Pseudomonas aeruginosa rpsL (Small ribosomal subunit protein uS12)

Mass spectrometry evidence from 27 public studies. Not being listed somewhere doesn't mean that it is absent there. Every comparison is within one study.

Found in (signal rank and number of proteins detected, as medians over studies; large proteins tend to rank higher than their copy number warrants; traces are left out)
- cultured cells (Pseudomonas aeruginosa with Pseudomonas phage phiKZ)  no. 18 of 3000 (2 studies, 8 to 28)
- intracellular in epithelial cells (Pseudomonas aeruginosa with Homo sapiens)  no. 64 of 4200 (1 study)
- cultured cells  no. 160 of 2600 (20 studies, middle half 110 to 230)
- cultured cells (Pseudomonas aeruginosa with Pseudomonas phage WCHPA-P1)  no. 780 of 3400 (1 study)

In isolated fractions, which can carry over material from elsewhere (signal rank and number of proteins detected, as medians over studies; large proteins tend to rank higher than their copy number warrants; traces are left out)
- cultured cells, polyphosphate granule-enriched pellet  no. 26 of 720 (1 study)
- cultured cells, membranes  no. 84 of 2000 (2 studies, 48 to 120)
- cultured cells, extracellular vesicles  no. 74 of 1500 (2 studies, 36 to 110)
- cultured cells, soluble fraction  no. 96 of 2200 (1 study)

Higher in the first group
- Pseudomonas aeruginosa cultured in LB medium to early stationary phase; oxaborole-resistant mutant 5 vs wild type: 2.5× (n=4)
- Pseudomonas aeruginosa cultured in LB medium to early stationary phase; oxaborole-resistant mutant 7 vs wild type: 2.6× (n=4)
- Pseudomonas aeruginosa cultured in LB medium to early stationary phase; oxaborole-resistant mutant 10 vs wild type: 4.1× (n=4)
- Pseudomonas aeruginosa cultured in LB medium to early stationary phase; oxaborole-resistant mutant 11 vs wild type: 3.6× (n=4)
- Pseudomonas aeruginosa UCBPP-PA14 cells in MOPS minimal medium; nutrient-replete growth vs 48 h nitrogen starvation: 3.3× (n=4)

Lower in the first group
- Pseudomonas aeruginosa PA14 liquid cultures; 6 h vs 1 h of growth: 2.3× (n=4)
- Pseudomonas aeruginosa PA14 liquid cultures; 10 h vs 1 h of growth: 2.3× (n=4)